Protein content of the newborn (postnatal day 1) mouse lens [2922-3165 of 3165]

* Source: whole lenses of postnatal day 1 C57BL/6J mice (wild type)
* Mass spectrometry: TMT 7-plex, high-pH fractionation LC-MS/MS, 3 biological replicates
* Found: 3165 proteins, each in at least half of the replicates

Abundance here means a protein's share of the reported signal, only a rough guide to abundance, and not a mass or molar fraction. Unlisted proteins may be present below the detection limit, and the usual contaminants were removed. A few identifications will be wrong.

Trafficking protein particle complex subunit 9 (Trappc9) [Q3U0M1]: 1.2 ppm, seen in 2 of 3; WD repeat-containing protein 5 (Wdr5) [P61965]: 1.2 ppm; Acyl-CoA dehydrogenase family member 11 (Acad11) [Q80XL6]: 1.2 ppm; Leucine-rich repeat transmembrane protein FLRT2 (Flrt2) [Q8BLU0]: 1.2 ppm, seen in 2 of 3; V-type proton ATPase 116 kDa subunit a 1 (Atp6v0a1) [Q9Z1G4]: 1.2 ppm, seen in 2 of 3; Induced myeloid leukemia cell differentiation protein Mcl-1 homolog (Mcl1) [P97287]: 1.2 ppm, seen in 2 of 3; Large ribosomal subunit protein bL28m (Mrpl28) [Q9D1B9]: 1.2 ppm, seen in 2 of 3; Ribonuclease T2-A (Rnaset2a) [C0HKG5]: 1.2 ppm, seen in 2 of 3; Phosphoenolpyruvate carboxykinase [GTP], mitochondrial (Pck2) [Q8BH04]: 1.2 ppm; LIM domain-containing protein 1 (Limd1) [Q9QXD8]: 1.1 ppm, seen in 2 of 3; Mitochondrial intermembrane space import and assembly protein 40 (Chchd4) [Q8VEA4]: 1.1 ppm, seen in 2 of 3; Egl nine homolog 1 (Egln1) [Q91YE3]: 1.1 ppm, seen in 2 of 3; Protein argonaute-2 (Ago2) [Q8CJG0]: 1.1 ppm, seen in 2 of 3; Queuine tRNA-ribosyltransferase catalytic subunit 1 (Qtrt1) [Q9JMA2]: 1.1 ppm, seen in 2 of 3; Integrator complex subunit 1 (Ints1) [Q6P4S8]: 1.1 ppm; Cytosolic iron-sulfur assembly component 3 (Ciao3) [Q7TMW6]: 1.1 ppm; E3 ubiquitin-protein ligase UBR1 (Ubr1) [O70481]: 1.1 ppm, seen in 2 of 3; Adenylate kinase 4, mitochondrial (Ak4) [Q9WUR9]: 1.1 ppm, seen in 2 of 3; Mesoderm-specific transcript protein (Mest) [Q07646]: 1.1 ppm, seen in 2 of 3; General transcription factor 3C polypeptide 4 (Gtf3c4) [Q8BMQ2]: 1.1 ppm; Cell surface hyaluronidase (Cemip2) [Q5FWI3]: 1.1 ppm, seen in 2 of 3; Mitochondrial chaperone BCS1 (Bcs1l) [Q9CZP5]: 1.1 ppm, seen in 2 of 3.
Serine dehydratase-like (Sdsl) [Q8R238]: 1.1 ppm, seen in 2 of 3; Ubiquitin-like domain-containing CTD phosphatase 1 (Ublcp1) [Q8BGR9]: 1.1 ppm, seen in 2 of 3; NADH dehydrogenase [ubiquinone] 1 beta subcomplex subunit 8, mitochondrial (Ndufb8) [Q9D6J5]: 1.1 ppm, seen in 2 of 3; A-kinase anchor protein 13 (Akap13) [E9Q394]: 1.1 ppm, seen in 2 of 3; DNA repair protein RAD50 (Rad50) [P70388]: 1.1 ppm; Acyl-coenzyme A thioesterase 6 (Acot6) [Q32Q92]: 1.1 ppm, seen in 2 of 3; Anaphase-promoting complex subunit 4 (Anapc4) [Q91W96]: 1.1 ppm, seen in 2 of 3; WASH complex subunit 3 (Washc3) [Q9CR27]: 1.1 ppm; COMM domain-containing protein 1 (Commd1) [Q8K4M5]: 1.1 ppm, seen in 2 of 3; Proline-, glutamic acid- and leucine-rich protein 1 (Pelp1) [Q9DBD5]: 1.1 ppm, seen in 2 of 3; Signal peptide peptidase-like 2A (Sppl2a) [Q9JJF9]: 1.1 ppm, seen in 2 of 3; Fibrinogen alpha chain (Fga) [E9PV24]: 1.1 ppm, seen in 2 of 3; Chromodomain-helicase-DNA-binding protein 7 (Chd7) [A2AJK6]: 1.1 ppm; Glypican-6 (Gpc6) [Q9R087]: 1.1 ppm; Mitogen-activated protein kinase kinase kinase 4 (Map3k4) [O08648]: 1.1 ppm, seen in 2 of 3; StAR-related lipid transfer protein 7, mitochondrial (Stard7) [Q8R1R3]: 1.1 ppm, seen in 2 of 3; (3R)-3-hydroxyacyl-CoA dehydrogenase (Hsd17b8) [P50171]: 1.1 ppm, seen in 2 of 3; Choline-phosphate cytidylyltransferase A (Pcyt1a) [P49586]: 1.1 ppm, seen in 2 of 3; Ribosomal RNA processing protein 1 homolog A (Rrp1) [P56183]: 1 ppm, seen in 2 of 3; E3 ubiquitin-protein ligase UBR2 (Ubr2) [Q6WKZ8]: 1 ppm, seen in 2 of 3; N-acetylgalactosamine-6-sulfatase (Galns) [Q571E4]: 1 ppm, seen in 2 of 3; Endoplasmic reticulum aminopeptidase 1 (Erap1) [Q9EQH2]: 1 ppm, seen in 2 of 3.
E3 ubiquitin-protein ligase RBBP6 (Rbbp6) [P97868]: 1 ppm, seen in 2 of 3; Nuclear pore complex protein Nup107 (Nup107) [Q8BH74]: 1 ppm; Protein yippee-like 5 (Ypel5) [P62700]: 1 ppm; Exosome complex component MTR3 (Exosc6) [Q8BTW3]: 1 ppm, seen in 2 of 3; Gamma-tubulin complex component 3 (Tubgcp3) [P58854]: 1 ppm, seen in 2 of 3; COMM domain-containing protein 5 (Commd5) [Q8R395]: 1 ppm; Homeobox protein cut-like 1 (Cux1) [P53564]: 1 ppm; Nuclear pore complex protein Nup85 (Nup85) [Q8R480]: 1 ppm, seen in 2 of 3; RNA polymerase II subunit A C-terminal domain phosphatase (Ctdp1) [Q7TSG2]: 1 ppm; Intraflagellar transport protein 27 homolog (Ift27) [Q9D0P8]: 1 ppm, seen in 2 of 3; Unconventional myosin-IXb (Myo9b) [Q9QY06]: 1 ppm, seen in 2 of 3; Chronophin (Pdxp) [P60487]: 1 ppm, seen in 2 of 3; Syntaxin-3 (Stx3) [Q64704]: 0.99 ppm, seen in 2 of 3; Phosphoinositide 3-kinase regulatory subunit 4 (Pik3r4) [Q8VD65]: 0.99 ppm, seen in 2 of 3; Ubiquinol-cytochrome c reductase complex assembly factor 2 (Uqcc2) [Q9CQY6]: 0.98 ppm, seen in 2 of 3; Small ribosomal subunit protein mS31 (Mrps31) [Q61733]: 0.98 ppm, seen in 2 of 3; Heat shock protein beta-6 (Hspb6) [Q5EBG6]: 0.98 ppm, seen in 2 of 3; CTTNBP2 N-terminal-like protein (Cttnbp2nl) [Q99LJ0]: 0.98 ppm; FAD-linked sulfhydryl oxidase ALR (Gfer) [P56213]: 0.98 ppm, seen in 2 of 3; General transcription factor 3C polypeptide 5 (Gtf3c5) [Q8R2T8]: 0.97 ppm, seen in 2 of 3; Magnesium-dependent phosphatase 1 (Mdp1) [Q9D967]: 0.97 ppm, seen in 2 of 3; Phosphatidylinositol 3-kinase catalytic subunit type 3 (Pik3c3/Ttc3) [Q6PF93]: 0.97 ppm, seen in 2 of 3.
CDKN2A-interacting protein (Cdkn2aip) [Q8BI72]: 0.96 ppm, seen in 2 of 3; RNA N(6)-adenosine-methyltransferase METTL16 (Mettl16) [Q9CQG2]: 0.96 ppm; Polynucleotide 5'-hydroxyl-kinase NOL9 (Nol9) [Q3TZX8]: 0.96 ppm, seen in 2 of 3; Exocyst complex component 2 (Exoc2) [Q9D4H1]: 0.95 ppm, seen in 2 of 3; Conserved oligomeric Golgi complex subunit 7 (Cog7) [Q3UM29]: 0.95 ppm; Brefeldin A-inhibited guanine nucleotide-exchange protein 1 (Arfgef1) [G3X9K3]: 0.95 ppm; Splicing factor 3A subunit 2 (Sf3a2) [Q62203]: 0.95 ppm, seen in 2 of 3; Erbin (Erbin) [Q80TH2]: 0.94 ppm, seen in 2 of 3; Zinc finger CCCH domain-containing protein 14 (Zc3h14) [Q8BJ05]: 0.94 ppm, seen in 2 of 3; YLP motif-containing protein 1 (Ylpm1) [Q9R0I7]: 0.93 ppm, seen in 2 of 3; Rabankyrin-5 (Ankfy1) [Q810B6]: 0.93 ppm, seen in 2 of 3; Alkyldihydroxyacetonephosphate synthase, peroxisomal (Agps) [Q8C0I1]: 0.93 ppm, seen in 2 of 3; tRNA (guanine(37)-N(1))-methyltransferase (Trmt5) [Q9D0C4]: 0.93 ppm, seen in 2 of 3; Peptide-N(4)-(N-acetyl-beta-glucosaminyl)asparagine amidase (Ngly1) [Q9JI78]: 0.93 ppm, seen in 2 of 3; Kinesin-like protein KIF21A (Kif21a) [Q9QXL2]: 0.92 ppm, seen in 2 of 3; Pyridine nucleotide-disulfide oxidoreductase domain-containing protein 1 (Pyroxd1) [Q3TMV7]: 0.92 ppm, seen in 2 of 3; Mitotic spindle assembly checkpoint protein MAD2A (Mad2l1) [Q9Z1B5]: 0.92 ppm, seen in 2 of 3; E3 ubiquitin-protein ligase makorin-2 (Mkrn2) [Q9ERV1]: 0.92 ppm, seen in 2 of 3; SLIT-ROBO Rho GTPase-activating protein 2 (Srgap2) [Q91Z67]: 0.92 ppm, seen in 2 of 3; Protein C-mannosyl-transferase DPY19L1 (Dpy19l1) [A6X919]: 0.91 ppm; Zinc finger C3HC-type protein 1 (Zc3hc1) [Q80YV2]: 0.91 ppm, seen in 2 of 3; Elongin-A (Eloa) [Q8CB77]: 0.9 ppm, seen in 2 of 3.
TBC1 domain family member 13 (Tbc1d13) [Q8R3D1]: 0.9 ppm, seen in 2 of 3; Trafficking protein particle complex subunit 12 (Trappc12) [Q8K2L8]: 0.9 ppm, seen in 2 of 3; Geranylgeranyl transferase type-2 subunit beta (Rabggtb) [P53612]: 0.89 ppm, seen in 2 of 3; START domain-containing protein 10 (Stard10) [Q9JMD3]: 0.89 ppm; Transmembrane emp24 domain-containing protein 1 (Tmed1) [Q3V009]: 0.88 ppm, seen in 2 of 3; Protein unc-45 homolog A (Unc45a) [Q99KD5]: 0.87 ppm; Probable leucine--tRNA ligase, mitochondrial (Lars2) [Q8VDC0]: 0.87 ppm, seen in 2 of 3; Replication factor C subunit 1 (Rfc1) [P35601]: 0.87 ppm; Cyclin-dependent kinases regulatory subunit 1 (Cks1b) [P61025]: 0.86 ppm, seen in 2 of 3; Peroxisomal targeting signal 1 receptor (Pex5) [O09012]: 0.86 ppm, seen in 2 of 3; Conserved oligomeric Golgi complex subunit 6 (Cog6) [Q8R3I3]: 0.86 ppm, seen in 2 of 3; Forkhead box protein O3 (Foxo3) [Q9WVH4]: 0.85 ppm, seen in 2 of 3; Cytosolic iron-sulfur assembly component 2B (Ciao2b) [Q9D187]: 0.83 ppm, seen in 2 of 3; Acyl-CoA synthetase short-chain family member 3, mitochondrial (Acss3) [Q14DH7]: 0.83 ppm, seen in 2 of 3; SUN domain-containing ossification factor (Suco) [Q8C341]: 0.83 ppm, seen in 2 of 3; Hematopoietic progenitor cell antigen CD34 (Cd34) [Q64314]: 0.82 ppm, seen in 2 of 3; Fibrinogen beta chain (Fgb) [Q8K0E8]: 0.82 ppm, seen in 2 of 3; Cyclin-D1-binding protein 1 (Ccndbp1) [Q3TVC7]: 0.82 ppm, seen in 2 of 3; Protein NYNRIN (Nynrin) [Q5DTZ0]: 0.82 ppm; Ena/VASP-like protein (Evl) [P70429]: 0.82 ppm; pre-rRNA 2'-O-ribose RNA methyltransferase FTSJ3 (Ftsj3) [Q9DBE9]: 0.81 ppm; Glucose-induced degradation protein 8 homolog (Gid8) [Q9D7M1]: 0.81 ppm.
CCR4-NOT transcription complex subunit 2 (Cnot2) [Q8C5L3]: 0.81 ppm, seen in 2 of 3; Vacuolar fusion protein CCZ1 homolog (Ccz1) [Q8C1Y8]: 0.81 ppm; F-box/WD repeat-containing protein 8 (Fbxw8) [Q8BIA4]: 0.81 ppm; 45 kDa calcium-binding protein (Sdf4) [Q61112]: 0.8 ppm, seen in 2 of 3; Serine/threonine-protein kinase MRCK alpha (Cdc42bpa) [Q3UU96]: 0.79 ppm, seen in 2 of 3; Serine/threonine-protein kinase TAO1 (Taok1) [Q5F2E8]: 0.78 ppm, seen in 2 of 3; Integrator complex subunit 12 (Ints12) [Q9D168]: 0.78 ppm, seen in 2 of 3; Activating signal cointegrator 1 complex subunit 2 (Ascc2) [Q91WR3]: 0.77 ppm, seen in 2 of 3; Something about silencing protein 10 (Utp3) [Q9JI13]: 0.77 ppm, seen in 2 of 3; SEC14-like protein 1 (Sec14l1) [A8Y5H7]: 0.77 ppm; Protein HGH1 homolog (Hgh1) [Q8C3I8]: 0.77 ppm, seen in 2 of 3; UPF0690 protein C1orf52 homolog (Q9CWU4): 0.77 ppm, seen in 2 of 3; Enhancer of mRNA-decapping protein 3 (Edc3) [Q8K2D3]: 0.77 ppm; RNA helicase aquarius (Aqr) [Q8CFQ3]: 0.76 ppm, seen in 2 of 3; Ribonuclease P protein subunit p30 (Rpp30) [O88796]: 0.76 ppm, seen in 2 of 3; Mitochondrial fission factor (Mff) [Q6PCP5]: 0.76 ppm, seen in 2 of 3; Patatin-like phospholipase domain-containing protein 2 (Pnpla2) [Q8BJ56]: 0.76 ppm, seen in 2 of 3; Dynamin-3 (Dnm3) [Q8BZ98]: 0.75 ppm, seen in 2 of 3; Deoxyhypusine synthase (Dhps) [Q3TXU5]: 0.75 ppm, seen in 2 of 3; Chloride channel CLIC-like protein 1 (Clcc1) [Q99LI2]: 0.75 ppm; Protein MON2 homolog (Mon2) [Q80TL7]: 0.75 ppm, seen in 2 of 3; Protein IMPACT (Impact) [O55091]: 0.75 ppm, seen in 2 of 3.
E3 ubiquitin-protein ligase ZNF598 (Znf598) [Q80YR4]: 0.74 ppm, seen in 2 of 3; Haloacid dehalogenase-like hydrolase domain-containing protein 3 (Hdhd3) [Q9CYW4]: 0.74 ppm; Transmembrane protein 214 (Tmem214) [Q8BM55]: 0.73 ppm, seen in 2 of 3; Sphingomyelin phosphodiesterase 4 (Smpd4) [Q6ZPR5]: 0.73 ppm, seen in 2 of 3; Zinc finger CCCH domain-containing protein 18 (Zc3h18) [Q0P678]: 0.73 ppm, seen in 2 of 3; Neprilysin (Mme) [Q61391]: 0.73 ppm, seen in 2 of 3; RNA-binding protein 5 (Rbm5) [Q91YE7]: 0.73 ppm, seen in 2 of 3; Clustered mitochondria protein homolog (Cluh) [Q5SW19]: 0.73 ppm, seen in 2 of 3; Phosphatidylinositol 4-kinase alpha (Pi4ka) [E9Q3L2]: 0.72 ppm, seen in 2 of 3; Death-inducer obliterator 1 (Dido1) [Q8C9B9]: 0.72 ppm, seen in 2 of 3; Protein polybromo-1 (Pbrm1) [Q8BSQ9]: 0.72 ppm; Hypoxia-inducible factor 1-alpha inhibitor (Hif1an) [Q8BLR9]: 0.72 ppm; Band 4.1-like protein 4A (Epb41l4a) [P52963]: 0.71 ppm, seen in 2 of 3; Endoplasmic reticulum lectin 1 (Erlec1) [Q8VEH8]: 0.71 ppm, seen in 2 of 3; GPI inositol-deacylase (Pgap1) [Q3UUQ7]: 0.7 ppm, seen in 2 of 3; ATP-dependent RNA helicase DDX18 (Ddx18) [Q8K363]: 0.7 ppm, seen in 2 of 3; Phospholysine phosphohistidine inorganic pyrophosphate phosphatase (Lhpp) [Q9D7I5]: 0.69 ppm, seen in 2 of 3; Protein Dr1 (Dr1) [Q91WV0]: 0.69 ppm, seen in 2 of 3; Eukaryotic translation initiation factor 4E type 2 (Eif4e2) [Q8BMB3]: 0.69 ppm, seen in 2 of 3; Neuromodulin (Gap43) [P06837]: 0.68 ppm, seen in 2 of 3; Diphthine methyl ester synthase (Dph5) [Q9CWQ0]: 0.68 ppm, seen in 2 of 3; Intraflagellar transport protein 122 homolog (Ift122) [Q6NWV3]: 0.66 ppm, seen in 2 of 3.
Dipeptidyl peptidase 9 (Dpp9) [Q8BVG4]: 0.66 ppm, seen in 2 of 3; Transgelin-3 (Tagln3) [Q9R1Q8]: 0.66 ppm, seen in 2 of 3; Xaa-Pro aminopeptidase 3 (Xpnpep3) [B7ZMP1]: 0.66 ppm, seen in 2 of 3; E3 ubiquitin-protein ligase CBL (Cbl) [P22682]: 0.66 ppm, seen in 2 of 3; T-complex protein 11 (Tcp11) [Q01755]: 0.65 ppm, seen in 2 of 3; E3 ubiquitin-protein ligase LRSAM1 (Lrsam1) [Q80ZI6]: 0.65 ppm, seen in 2 of 3; Tumor protein p63-regulated gene 1-like protein (Tprg1l) [Q9DBS2]: 0.65 ppm, seen in 2 of 3; Ataxin-3 (Atxn3) [Q9CVD2]: 0.65 ppm, seen in 2 of 3; DNA polymerase delta subunit 2 (Pold2) [O35654]: 0.64 ppm, seen in 2 of 3; GRIP1-associated protein 1 (Gripap1) [Q8VD04]: 0.64 ppm, seen in 2 of 3; DNA fragmentation factor subunit alpha (Dffa) [O54786]: 0.64 ppm, seen in 2 of 3; Extended synaptotagmin-2 (Esyt2) [Q3TZZ7]: 0.63 ppm, seen in 2 of 3; SNARE-associated protein Snapin (Snapin) [Q9Z266]: 0.62 ppm, seen in 2 of 3; Protein SHQ1 homolog (Shq1) [Q7TMX5]: 0.62 ppm, seen in 2 of 3; Dedicator of cytokinesis protein 1 (Dock1) [Q8BUR4]: 0.62 ppm, seen in 2 of 3; Son of sevenless homolog 1 (Sos1) [Q62245]: 0.62 ppm, seen in 2 of 3; Lipase maturation factor 2 (Lmf2) [Q8C3X8]: 0.61 ppm, seen in 2 of 3; 2-amino-3-ketobutyrate coenzyme A ligase, mitochondrial (Gcat) [O88986]: 0.61 ppm, seen in 2 of 3; Serine/threonine-protein phosphatase 1 regulatory subunit 10 (Ppp1r10) [Q80W00]: 0.6 ppm; Neurofibromin (Nf1) [Q04690]: 0.59 ppm; Switch-associated protein 70 (Swap70) [Q6A028]: 0.59 ppm, seen in 2 of 3; Vacuolar protein sorting-associated protein 37A (Vps37a) [Q8CHS8]: 0.59 ppm, seen in 2 of 3.
Damage-control phosphatase ARMT1 (Armt1) [A6H630]: 0.59 ppm, seen in 2 of 3; Alpha-1-antitrypsin 1-2 (Serpina1b) [P22599]: 0.59 ppm, seen in 2 of 3; HEAT repeat-containing protein 6 (Heatr6) [Q6P1G0]: 0.58 ppm, seen in 2 of 3; Small ribosomal subunit protein mS39 (Ptcd3) [Q14C51]: 0.57 ppm, seen in 2 of 3; DNA primase large subunit (Prim2) [P33610]: 0.55 ppm, seen in 2 of 3; tRNA (adenine(58)-N(1))-methyltransferase non-catalytic subunit TRM6 (Trmt6) [Q8CE96]: 0.54 ppm, seen in 2 of 3; Protein zer-1 homolog (Zer1) [Q80ZJ6]: 0.53 ppm, seen in 2 of 3; U3 small nucleolar RNA-interacting protein 2 (Rrp9) [Q91WM3]: 0.52 ppm, seen in 2 of 3; Ubiquitin-conjugating enzyme E2 variant 3 (Uevld) [Q3U1V6]: 0.51 ppm, seen in 2 of 3; Disintegrin and metalloproteinase domain-containing protein 17 (Adam17) [Q9Z0F8]: 0.51 ppm, seen in 2 of 3; Acid ceramidase (Asah1) [Q9WV54]: 0.51 ppm, seen in 2 of 3; Testis-expressed protein 10 (Tex10) [Q3URQ0]: 0.51 ppm, seen in 2 of 3; Pro-glucagon (Gcg) [P55095]: 0.5 ppm, seen in 2 of 3; Complement C3 (C3) [P01027]: 0.49 ppm, seen in 2 of 3; Cellular retinoic acid-binding protein 2 (Crabp2) [P22935]: 0.49 ppm, seen in 2 of 3; F-box only protein 3 (Fbxo3) [Q9DC63]: 0.49 ppm; Cytochrome b-245 chaperone 1 (Cybc1) [Q3TYS2]: 0.49 ppm, seen in 2 of 3; Lysosomal acid glucosylceramidase (Gba1) [P17439]: 0.49 ppm, seen in 2 of 3; WD repeat-containing protein 43 (Wdr43) [Q6ZQL4]: 0.49 ppm, seen in 2 of 3; Exportin-6 (Xpo6) [Q924Z6]: 0.48 ppm, seen in 2 of 3; Syntaxin-6 (Stx6) [Q9JKK1]: 0.48 ppm; Transcription initiation factor IIA subunit 1 (Gtf2a1) [Q99PM3]: 0.48 ppm.
Cytochrome c oxidase subunit 6A1, mitochondrial (Cox6a1) [P43024]: 0.48 ppm, seen in 2 of 3; Carboxypeptidase E (Cpe) [Q00493]: 0.46 ppm, seen in 2 of 3; Regulator of MON1-CCZ1 complex (Rmc1) [Q8VC42]: 0.45 ppm, seen in 2 of 3; Neurabin-2 (Ppp1r9b) [Q6R891]: 0.43 ppm, seen in 2 of 3; Nucleoside diphosphate kinase 3 (Nme3) [Q9WV85]: 0.43 ppm; Lysophosphatidylserine lipase ABHD12 (Abhd12) [Q99LR1]: 0.43 ppm, seen in 2 of 3; Nuclear distribution protein nudE-like 1 (Ndel1) [Q9ERR1]: 0.42 ppm, seen in 2 of 3; Intracellular hyaluronan-binding protein 4 (Habp4) [Q9JKS5]: 0.42 ppm, seen in 2 of 3; Desmoplakin (Dsp) [E9Q557]: 0.42 ppm, seen in 2 of 3; Spermatogenesis-associated serine-rich protein 2 (Spats2) [Q8K1N4]: 0.42 ppm, seen in 2 of 3; D-ribitol-5-phosphate cytidylyltransferase (Crppa) [Q5RJG7]: 0.41 ppm, seen in 2 of 3; Protein Niban 1 (Niban1) [Q3UW53]: 0.4 ppm, seen in 2 of 3; Ankyrin repeat and BTB/POZ domain-containing protein 2 (Abtb2) [Q7TQI7]: 0.39 ppm, seen in 2 of 3; Golgin subfamily A member 3 (Golga3) [P55937]: 0.39 ppm; Poly(A)-specific ribonuclease PARN (Parn) [Q8VDG3]: 0.39 ppm, seen in 2 of 3; E3 ubiquitin-protein ligase Praja-2 (Pja2) [Q80U04]: 0.38 ppm; 1-phosphatidylinositol 4,5-bisphosphate phosphodiesterase gamma-1 (Plcg1) [Q62077]: 0.38 ppm, seen in 2 of 3; Suppressor of IKBKE 1 (Sike1) [Q9CPR7]: 0.38 ppm, seen in 2 of 3; E3 ubiquitin-protein ligase synoviolin (Syvn1) [Q9DBY1]: 0.37 ppm, seen in 2 of 3; Pre-mRNA-splicing factor 38A (Prpf38a) [Q4FK66]: 0.36 ppm, seen in 2 of 3; 5'-deoxynucleotidase HDDC2 (Hddc2) [Q3SXD3]: 0.35 ppm, seen in 2 of 3; Leucine-rich repeat flightless-interacting protein 2 (Lrrfip2) [Q91WK0]: 0.35 ppm, seen in 2 of 3.
Cytochrome b5 reductase 4 (Cyb5r4) [Q3TDX8]: 0.34 ppm, seen in 2 of 3; Zinc finger MYM-type protein 2 (Zmym2) [Q9CU65]: 0.34 ppm, seen in 2 of 3; Girdin (Ccdc88a) [Q5SNZ0]: 0.33 ppm, seen in 2 of 3; SWI/SNF-related matrix-associated actin-dependent regulator of chromatin subfamily A containing DEAD/H box 1 (Smarcad1) [Q04692]: 0.33 ppm, seen in 2 of 3; Regulation of nuclear pre-mRNA domain-containing protein 1A (Rprd1a) [Q8VDS4]: 0.32 ppm, seen in 2 of 3; Cytosolic 10-formyltetrahydrofolate dehydrogenase (Aldh1l1) [Q8R0Y6]: 0.32 ppm, seen in 2 of 3; Protein virilizer homolog (Virma) [A2AIV2]: 0.32 ppm; Pantothenate kinase 3 (Pank3) [Q8R2W9]: 0.3 ppm, seen in 2 of 3; Pleckstrin homology domain-containing family G member 5 (Plekhg5) [Q66T02]: 0.3 ppm, seen in 2 of 3; Intraflagellar transport protein 22 homolog (Ift22) [Q9DAI2]: 0.29 ppm, seen in 2 of 3; ADP-ribosylation factor-binding protein GGA3 (Gga3) [Q8BMI3]: 0.28 ppm, seen in 2 of 3; TOM1-like protein 2 (Tom1l2) [Q5SRX1]: 0.28 ppm, seen in 2 of 3; RRP12-like protein (Rrp12) [Q6P5B0]: 0.23 ppm, seen in 2 of 3; Mediator of RNA polymerase II transcription subunit 10 (Med10) [Q9CXU0]: 0.23 ppm, seen in 2 of 3; Calretinin (Calb2) [Q08331]: 0.23 ppm, seen in 2 of 3; Receptor-interacting serine/threonine-protein kinase 1 (Ripk1) [Q60855]: 0.23 ppm, seen in 2 of 3; Formin-binding protein 1-like (Fnbp1l) [Q8K012]: 0.23 ppm, seen in 2 of 3; R3H and coiled-coil domain-containing protein 1 (R3hcc1) [Q8BSI6]: 0.22 ppm, seen in 2 of 3; Intraflagellar transport protein 140 homolog (Ift140) [E9PY46]: 0.18 ppm, seen in 2 of 3; RPA-interacting protein (Rpain) [Q9CWY9]: 0.16 ppm, seen in 2 of 3; BAG family molecular chaperone regulator 4 (Bag4) [Q8CI61]: 0.14 ppm, seen in 2 of 3; Nibrin (Nbn) [Q9R207]: 0.13 ppm.
Cytochrome c oxidase assembly factor 4 homolog, mitochondrial (COA4) [Q8BT51]: 0.12 ppm, seen in 2 of 3; UPF0415 protein C7orf25 homolog (Q91WD4): 0.11 ppm, seen in 2 of 3.